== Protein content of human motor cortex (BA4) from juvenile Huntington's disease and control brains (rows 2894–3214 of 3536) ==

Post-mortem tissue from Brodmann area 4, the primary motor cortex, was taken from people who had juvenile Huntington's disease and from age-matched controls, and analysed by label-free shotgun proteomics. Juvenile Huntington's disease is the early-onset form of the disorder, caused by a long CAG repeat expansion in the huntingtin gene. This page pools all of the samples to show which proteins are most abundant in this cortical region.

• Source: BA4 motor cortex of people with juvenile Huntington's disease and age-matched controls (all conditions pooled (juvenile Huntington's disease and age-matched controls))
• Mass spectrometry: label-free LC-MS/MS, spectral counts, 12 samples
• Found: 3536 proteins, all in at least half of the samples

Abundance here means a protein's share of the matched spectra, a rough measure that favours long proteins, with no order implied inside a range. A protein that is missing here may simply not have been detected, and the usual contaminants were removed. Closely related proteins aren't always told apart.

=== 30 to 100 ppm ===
• BCS1L – Mitochondrial chaperone BCS1
• C6orf136 – Uncharacterized protein C6orf136
• CERS2 – Ceramide synthase 2
• CTPS2 – CTP synthase 2
• CYBRD1 – Plasma membrane ascorbate-dependent reductase CYBRD1
• ELAVL4 – ELAV-like protein
• EPB42 – Protein 4.2
• F13A1 – Coagulation factor XIII A chain
• FAM136A – Protein FAM136A
• GFRA2 – GDNF family receptor alpha-2
• GPSM1 – G-protein-signaling modulator 1
• HECTD1 – E3 ubiquitin-protein ligase HECTD1
• IFIT3 – Interferon-induced protein with tetratricopeptide repeats 3
• IGLON5 – IgLON family member 5
• LRRTM1 – Leucine-rich repeat transmembrane neuronal protein 1
• LSM5 – U6 snRNA-associated Sm-like protein LSm5
• LUC7L2 – Putative RNA-binding protein Luc7-like 2
• MEMO1 – Protein MEMO1
• NAPEPLD – N-acyl-phosphatidylethanolamine-hydrolyzing phospholipase D
• OLFM3 – Noelin-3
• RASA1 – Ras GTPase-activating protein 1
• SERPINB1 – Leukocyte elastase inhibitor
• SRSF9 – Serine/arginine-rich splicing factor 9
• TAOK2 – Serine/threonine-protein kinase TAO2
• TIMM17B – Mitochondrial import inner membrane translocase subunit Tim17-B
• UBE2Z – Ubiquitin-conjugating enzyme E2 Z
• UBQLN4 – Ubiquilin-4
• USP7 – Ubiquitin carboxyl-terminal hydrolase 7
• VPS4B – Vacuolar protein sorting-associated protein 4B

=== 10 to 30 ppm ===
• ABCA2 – ATP-binding cassette sub-family A member 2
• ABCA8 – ABC-type organic anion transporter ABCA8
• ABHD17B – Alpha/beta hydrolase domain-containing protein 17B
• ACTL6B – Actin-like protein 6B
• ADCY9 – Adenylate cyclase type 9
• ADGRB1 – Adhesion G protein-coupled receptor B1
• ADGRL2 – Adhesion G protein-coupled receptor L2
• ADPRS – ADP-ribosylhydrolase ARH3
• AIF1 – Allograft inflammatory factor 1
• AIF1L – Allograft inflammatory factor 1-like
• AIFM3 – Apoptosis-inducing factor 3
• AKAP1 – A-kinase anchor protein 1, mitochondrial
• ALS2 – Alsin
• AMPD3 – AMP deaminase 3
• ANKH – Mineralization regulator ANKH
• ANP32E – Acidic leucine-rich nuclear phosphoprotein 32 family member E
• AP3B1 – AP-3 complex subunit beta-1
• ARFGEF1 – Brefeldin A-inhibited guanine nucleotide-exchange protein 1
• ARFIP2 – Arfaptin-2
• ARIH1 – E3 ubiquitin-protein ligase ARIH1
• ARVCF – Splicing regulator ARVCF
• ASAP2 – Arf-GAP with SH3 domain, ANK repeat and PH domain-containing protein 2
• ATG5 – Autophagy protein 5
• ATP13A1 – Endoplasmic reticulum transmembrane helix translocase
• ATP5MC1/ATP5MC3/ATP5MC2 – ATP synthase F(0) complex subunit C1, mitochondrial
• B3GLCT – Beta-1,3-glucosyltransferase
• BABAM1 – BRISC and BRCA1-A complex member 1
• BCKDK – Branched-chain alpha-ketoacid dehydrogenase kinase
• BLTP3B – Bridge-like lipid transfer protein family member 3B
• BTF3 – Transcription factor BTF3
• BZW1 – eIF5-mimic protein 2
• C11orf68 – UPF0696 protein C11orf68
• CABP1 – Calcium-binding protein 1
• CACNA1A – Voltage-dependent P/Q-type calcium channel subunit alpha
• CACNG3 – Voltage-dependent calcium channel gamma-3 subunit
• CAD – Multifunctional protein CAD
• CAMLG – Guided entry of tail-anchored proteins factor CAMLG
• CAMSAP1 – Calmodulin-regulated spectrin-associated protein 1
• CBR3 – Carbonyl reductase [NADPH] 3
• CBX1 – Chromobox protein homolog 1
• CCDC177 – Coiled-coil domain-containing protein 177
• CCDC22 – Coiled-coil domain-containing protein 22
• CCDC43 – Coiled-coil domain-containing protein 43
• CD14 – Monocyte differentiation antigen CD14
• CD38 – ADP-ribosyl cyclase/cyclic ADP-ribose hydrolase 1
• CDC42EP2 – Cdc42 effector protein 2
• CDH20 – Cadherin-20
• CDH6 – Cadherin-6
• CDKL5 – Cyclin-dependent kinase-like 5
• CENPV – Centromere protein V
• CHID1 – Chitinase domain-containing protein 1
• CHMP1A – Charged multivesicular body protein 1a
• CLDND1 – Claudin domain-containing protein 1
• CLEC2L – C-type lectin domain family 2 member L
• CLNS1A – Methylosome subunit pICln
• CMTM4 – CKLF-like MARVEL transmembrane domain-containing protein 4
• CNPY3 – Protein canopy homolog 3
• COMMD8 – COMM domain-containing protein 8
• COPS7B – COP9 signalosome complex subunit 7b
• COPZ1 – Coatomer subunit zeta-1
• COQ10B – Coenzyme Q-binding protein COQ10 homolog B, mitochondrial
• COQ5 – 2-methoxy-6-polyprenyl-1,4-benzoquinol methylase, mitochondrial
• COX20 – Cytochrome c oxidase assembly protein COX20, mitochondrial
• CPQ – Carboxypeptidase Q
• CSK – Tyrosine-protein kinase CSK
• CSRP2 – Cysteine and glycine-rich protein 2
• CTSL – Procathepsin L
• CTTNBP2 – Cortactin-binding protein 2
• D2HGDH – D-2-hydroxyglutarate dehydrogenase, mitochondrial
• DBNDD1 – Dysbindin domain-containing protein 1
• DEK – Protein DEK
• DGKA – Diacylglycerol kinase alpha
• DGKE – Diacylglycerol kinase epsilon
• DGKI – Diacylglycerol kinase
• DIAPH1 – Protein diaphanous homolog 1
• DPP7 – Dipeptidyl peptidase 2
• DPY30 – Protein dpy-30 homolog
• DSP – Desmoplakin
• EDC3 – Enhancer of mRNA-decapping protein 3
• EFHD1 – EF-hand domain-containing protein D1
• EHD4 – EH domain-containing protein 4
• ELOVL1 – Very long chain fatty acid elongase 1
• EPM2A – Laforin
• ERMP1 – Endoplasmic reticulum metallopeptidase 1
• FAH – Fumarylacetoacetase
• FAM107B – Protein FAM107B
• FAM114A2 – Protein FAM114A2
• FAM120B – Constitutive coactivator of peroxisome proliferator-activated receptor gamma
• FAM81A – Protein FAM81A
• FGF12 – Fibroblast growth factor 12
• FKBP15 – FK506-binding protein 15
• FLAD1 – FAD synthase
• G3BP1 – Ras GTPase-activating protein-binding protein 1
• GALC – Galactocerebrosidase
• GBF1 – Golgi-specific brefeldin A-resistance guanine nucleotide exchange factor 1
• GC – Vitamin D-binding protein
• GDPD1 – Lysophospholipase D GDPD1
• GID8 – Glucose-induced degradation protein 8 homolog
• GM2A – Ganglioside GM2 activator
• GMDS – GDP-mannose 4,6 dehydratase
• GNAL – Guanine nucleotide-binding protein G(olf) subunit alpha
• GOPC – Golgi-associated PDZ and coiled-coil motif-containing protein
• GRID1 – Glutamate receptor ionotropic, delta-1
• GRIN2A – Glutamate receptor ionotropic, NMDA 2A
• GRM1 – Metabotropic glutamate receptor 1
• HCFC1 – Host cell factor 1
• HDGFL2 – Hepatoma-derived growth factor-related protein 2
• HID1 – Protein HID1
• HNRNPF – Heterogeneous nuclear ribonucleoprotein F
• HS1BP3 – HCLS1-binding protein 3
• HSD17B11 – Estradiol 17-beta-dehydrogenase 11
• HSD17B8 – (3R)-3-hydroxyacyl-CoA dehydrogenase
• HSPA13 – Heat shock 70 kDa protein 13
• ILK – Scaffold protein ILK
• INPP5A – Inositol polyphosphate-5-phosphatase A
• INPP5K – Inositol polyphosphate 5-phosphatase K
• ISG15 – Ubiquitin-like protein ISG15
• ITGB2 – Integrin beta-2
• ITIH5 – Inter-alpha-trypsin inhibitor heavy chain H5
• ITSN2 – Intersectin-2
• KANK2 – KN motif and ankyrin repeat domain-containing protein 2
• KIF21B – Kinesin-like protein KIF21B
• KNDC1 – Kinase non-catalytic C-lobe domain-containing protein 1
• LDHD – Probable D-lactate dehydrogenase, mitochondrial
• LETMD1 – LETM1 domain-containing protein 1
• LIN7B – Protein lin-7 homolog B
• LRRC75A – Leucine-rich repeat-containing protein 75A
• LTN1 – E3 ubiquitin-protein ligase listerin
• LUM – Lumican
• LUZP1 – Leucine zipper protein 1
• LYSMD2 – LysM and putative peptidoglycan-binding domain-containing protein 2
• MACROH2A2 – Core histone macro-H2A.2
• MAGED2 – Melanoma-associated antigen D2
• MAGI3 – Membrane-associated guanylate kinase, WW and PDZ domain-containing protein 3
• MARCHF5 – E3 ubiquitin-protein ligase MARCHF5
• MESD – LRP chaperone MESD
• MINDY1 – Ubiquitin carboxyl-terminal hydrolase MINDY-1
• MOCS2 – Molybdopterin synthase catalytic subunit
• MRPL1 – Large ribosomal subunit protein uL1m
• MRPL15 – Large ribosomal subunit protein uL15m
• MRPL16 – Large ribosomal subunit protein uL16m
• MRPL38 – Large ribosomal subunit protein mL38
• MRPL50 – Large ribosomal subunit protein mL50
• MRPS11 – Small ribosomal subunit protein uS11m
• MRPS18B – Small ribosomal subunit protein mS40
• MRPS22 – Small ribosomal subunit protein mS22
• MRPS27 – Small ribosomal subunit protein mS27
• MRTFB – Myocardin-related transcription factor B
• MSMO1 – Methylsterol monooxygenase 1
• MSRA – Mitochondrial peptide methionine sulfoxide reductase
• MSRB2 – Methionine-R-sulfoxide reductase B2, mitochondrial
• MTMR10 – Myotubularin-related protein 10
• MTMR7 – Phosphatidylinositol-3-phosphate phosphatase MTMR7
• MYO1E – Unconventional myosin-Ie
• NCLN – BOS complex subunit NCLN
• NDUFB2 – NADH dehydrogenase [ubiquinone] 1 beta subcomplex subunit 2, mitochondrial
• NEMF – Ribosome quality control complex subunit NEMF
• NHLRC2 – NHL repeat-containing protein 2
• NISCH – Nischarin
• NOP56 – Nucleolar protein 56
• NOP58 – Nucleolar protein 58
• NSDHL – Sterol-4-alpha-carboxylate 3-dehydrogenase, decarboxylating
• NT5DC1 – 5'-nucleotidase domain-containing protein 1
• NT5DC2 – 5'-nucleotidase domain-containing protein 2
• NTNG2 – Netrin-G2
• NTRK3 – NT-3 growth factor receptor
• NUMB – Protein numb homolog
• OGFRL1 – Opioid growth factor receptor-like protein 1
• OPLAH – 5-oxoprolinase
• PABPC4 – Polyadenylate-binding protein 4
• PANK2 – Pantothenate kinase 2, mitochondrial
• PBLD – Phenazine biosynthesis-like domain-containing protein
• PCDHGC5 – Protocadherin gamma-C5
• PCNP – PEST proteolytic signal-containing nuclear protein
• PCP4 – Calmodulin regulator protein PCP4
• PDE4D – Phosphodiesterase
• PDE4DIP – Myomegalin
• PDP1 – [Pyruvate dehydrogenase [acetyl-transferring]]-phosphatase 1, mitochondrial
• PEF1 – Peflin
• PEX11B – Peroxisomal membrane protein 11B
• PEX19 – Peroxisomal biogenesis factor 19
• PGM5 – Phosphoglucomutase-like protein 5
• PHYHD1 – Phytanoyl-CoA dioxygenase domain-containing protein 1
• PIK3R1 – Phosphatidylinositol 3-kinase regulatory subunit alpha
• PLCB4 – 1-phosphatidylinositol 4,5-bisphosphate phosphodiesterase beta-4
• PLCXD3 – PI-PLC X domain-containing protein 3
• PLEKHA6 – Pleckstrin homology domain-containing family A member 6
• PLS3 – Plastin-3
• PLXND1 – Plexin-D1
• PPAT – Amidophosphoribosyltransferase
• PPIL1 – Peptidyl-prolyl cis-trans isomerase-like 1
• PPP1R12B – Protein phosphatase 1 regulatory subunit 12B
• PPP2R2C – Serine/threonine-protein phosphatase 2A 55 kDa regulatory subunit B gamma isoform
• PRPF8 – Pre-mRNA-processing-splicing factor 8
• PRPS2 – Ribose-phosphate pyrophosphokinase 2
• PRR7 – Proline-rich protein 7
• PTCD3 – Small ribosomal subunit protein mS39
• PTPN9 – Tyrosine-protein phosphatase non-receptor type 9
• PTPRN – Receptor-type tyrosine-protein phosphatase-like N
• PTPRT – Receptor-type tyrosine-protein phosphatase T
• QNG1 – Queuosine 5'-phosphate N-glycosylase/hydrolase
• RAB24 – Ras-related protein Rab-24
• RAE1 – mRNA export factor RAE1
• RANBP9 – Ran-binding protein 9
• RAPH1 – Ras association (RalGDS/AF-6) and pleckstrin homology domains 1, isoform CRA_b
• RBM39 – RNA-binding protein 39
• RBM4 – RNA-binding protein 4
• RHOC – Rho-related GTP-binding protein RhoC
• RILPL1 – RILP-like protein 1
• RIMOC1 – RAB7A-interacting MON1-CCZ1 complex subunit 1
• RLBP1 – Retinaldehyde-binding protein 1
• RMC1 – Regulator of MON1-CCZ1 complex
• RNF170 – E3 ubiquitin-protein ligase RNF170
• RNMT – mRNA cap guanine-N(7) methyltransferase
• RRAS – Ras-related protein R-Ras
• S100A4 – Protein S100-A4
• SAE1 – SUMO-activating enzyme subunit 1
• SCD5 – Stearoyl-CoA desaturase 5
• SCN1A – Sodium channel protein type 1 subunit alpha
• SERPINF1 – Pigment epithelium-derived factor
• SESTD1 – SEC14 domain and spectrin repeat-containing protein 1
• SF1 – Splicing factor 1
• SH3PXD2A – SH3 and PX domain-containing protein 2A
• SHROOM2 – Protein Shroom2
• SIPA1L1 – Signal-induced proliferation-associated 1-like protein 1
• SKIC3 – Superkiller complex protein 3
• SLC20A2 – Sodium-dependent phosphate transporter 2
• SLC39A11 – Zinc transporter ZIP11
• SLC7A14 – Solute carrier family 7 member 14
• SMPD1 – Sphingomyelin phosphodiesterase
• SMPD3 – Sphingomyelin phosphodiesterase 3
• SMYD3 – Histone-lysine N-methyltransferase SMYD3
• SNAP47 – Synaptosomal-associated protein 47
• SNRNP40 – U5 small nuclear ribonucleoprotein 40 kDa protein
• SNX17 – Sorting nexin-17
• SON – Protein SON
• SPCS2 – Signal peptidase complex subunit 2
• SPTBN5 – Spectrin beta chain, non-erythrocytic 5
• SQSTM1 – Sequestosome-1
• SRP72 – Signal recognition particle subunit SRP72
• SRRM1 – Serine/arginine repetitive matrix protein 1
• SRSF10 – Serine/arginine-rich splicing factor 10
• STAT6 – Signal transducer and activator of transcription 6
• STMN3 – Stathmin-3
• STS – Steryl-sulfatase
• SUPV3L1 – ATP-dependent RNA helicase SUPV3L1, mitochondrial
• SYNJ2BP-COX16 – Cytochrome c oxidase assembly protein COX16 homolog, mitochondrial
• SYNRG – Synergin gamma
• SYT3 – Synaptotagmin-3
• TAPBP – Tapasin
• TBRG4 – FAST kinase domain-containing protein 4
• TDRKH – Tudor and KH domain-containing protein
• TFCP2 – Alpha-globin transcription factor CP2
• THUMPD1 – THUMP domain-containing protein 1
• TIAL1 – Nucleolysin TIAR
• TMEM11 – Transmembrane protein 11, mitochondrial
• TMEM121B – Transmembrane protein 121B
• TMEM160 – Transmembrane protein 160
• TNKS1BP1 – 182 kDa tankyrase-1-binding protein
• TNPO3 – Transportin-3
• TOMM34 – Mitochondrial import receptor subunit TOM34
• TOMM5 – Mitochondrial import receptor subunit TOM5 homolog
• TP53I11 – Tumor protein p53-inducible protein 11
• TRAPPC8 – Trafficking protein particle complex subunit 8
• TRIM36 – E3 ubiquitin-protein ligase TRIM36
• TSTD1 – Thiosulfate:glutathione sulfurtransferase
• UBE2Q1 – Ubiquitin-conjugating enzyme E2 Q1
• UBE3C – Ubiquitin-protein ligase E3C
• UBFD1 – Ubiquitin domain-containing protein UBFD1
• UBR1 – E3 ubiquitin-protein ligase UBR1
• UFSP2 – Ufm1-specific protease 2
• UMPS – Uridine 5'-monophosphate synthase
• URM1 – Ubiquitin-related modifier 1
• UTRN – Utrophin
• VAMP7 – Vesicle-associated membrane protein 7
• VPS16 – Vacuolar protein sorting-associated protein 16 homolog
• VPS26C – Vacuolar protein sorting-associated protein 26C
• VPS28 – Vacuolar protein sorting-associated protein 28 homolog
• VPS35L – VPS35 endosomal protein-sorting factor-like
• VPS36 – Vacuolar protein-sorting-associated protein 36
• VTN – Vitronectin
• VWA7 – von Willebrand factor A domain-containing protein 7
• VWF – von Willebrand factor
• WARS2 – Tryptophan--tRNA ligase, mitochondrial
• WDR11 – WD repeat-containing protein 11
• WDR45B – WD repeat domain phosphoinositide-interacting protein 3
• WDR91 – WD repeat-containing protein 91
• WIPF3 – WAS/WASL-interacting protein family member 3
• YOD1 – Ubiquitin thioesterase OTU1
• ZER1 – Protein zer-1 homolog
• ZFR – Zinc finger RNA-binding protein
• ZYG11B – Protein zyg-11 homolog B